**MAP1S, Microtubule associated protein 1S in Sus scrofa**

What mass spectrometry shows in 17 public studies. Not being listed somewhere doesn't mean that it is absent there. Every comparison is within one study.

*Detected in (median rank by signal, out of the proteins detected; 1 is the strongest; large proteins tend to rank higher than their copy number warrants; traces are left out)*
- pituitary gland | #1300 of 6400 (1 study)
- granulosa cells | #1100 of 3700 (2 studies, 630 to 1500)
- left atrium | #1600 of 5200 (1 study)
- right ventricle | #1600 of 5000 (1 study)
- left ventricle | #1600 of 5000 (1 study)
- cerebral cortex | #1600 of 4600 (1 study)
- right atrium | #1800 of 5200 (1 study)
- endometrium | #1900 of 5100 (1 study)
- caudate nucleus | #1900 of 5100 (1 study)
- pancreatic ductal organoids | #2800 of 8300 (1 study)
- lung | #2500 of 6100 (1 study)
- airway leukocytes | #1600 of 2400 (1 study)
- anterior pituitary cells | #2700 of 6400 (1 study)
- lung | #2300 of 4600 (1 study)
- lung upper lobe | #2000 of 2900 (1 study)
- lung lower lobe | #2100 of 3200 (1 study)
- pancreas | #3000 of 6500 (2 studies, 2700 to 3300)
- liver | #3300 of 5600 (1 study)
- longissimus dorsi muscle | #3200 of 5100 (1 study)

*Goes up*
- skeletal muscle (tibialis cranialis) of 3.5-month-old pigs | Duchenne muscular dystrophy model (DMD exon 52 deletion) vs wild type | 1.7x (n=3)